# Bos taurus KIFBP, KIF-binding protein

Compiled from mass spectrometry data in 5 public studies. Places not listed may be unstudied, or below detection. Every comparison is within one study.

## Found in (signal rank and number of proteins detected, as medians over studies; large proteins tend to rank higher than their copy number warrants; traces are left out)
- testis; #840 of 4400 (1 study)
- anterior pituitary; #1500 of 3800 (1 study)
- arcuate nucleus; #1700 of 4300 (1 study)
- granulosa cells; #1800 of 4100 (1 study)
- myoblasts; #2300 of 4800 (1 study)

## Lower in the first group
- conventional differentiation medium vs undifferentiated myoblasts in myoblast medium, in primary bovine myoblast lines derived from skeletal muscle and expanded in culture: 1.5× (n=2)